# Trypanosoma cruzi C4B63_111g29 UBX domain-containing protein

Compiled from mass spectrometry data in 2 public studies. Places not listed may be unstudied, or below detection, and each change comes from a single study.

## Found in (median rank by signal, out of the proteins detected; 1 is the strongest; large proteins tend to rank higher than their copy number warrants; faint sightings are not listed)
- trypomastigotes: rank 920 of 2300 (1 study)
- cultured cells: rank 1500 of 3200 (1 study)
- cultured cells (Trypanosoma cruzi with Rattus norvegicus): rank 2000 of 3100 (1 study)

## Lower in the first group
- Trypanosoma cruzi Sylvio X10 metacyclic trypomastigotes purified from culture vs Trypanosoma cruzi Sylvio X10 epimastigotes from axenic culture; metacyclic trypomastigotes vs epimastigotes: 1.8x (n=4)
- Trypanosoma cruzi Sylvio X10 amastigotes purified from infected H9-C2 cardiomyocyte cultures vs Trypanosoma cruzi Sylvio X10 epimastigotes from axenic culture; amastigotes vs epimastigotes: 1.9x (n=4)
- Trypanosoma cruzi Sylvio X10 cell culture-derived trypomastigotes from infected H9-C2 cardiomyocyte cultures vs Trypanosoma cruzi Sylvio X10 epimastigotes from axenic culture; cell-derived trypomastigotes vs epimastigotes: 1.6x (n=4)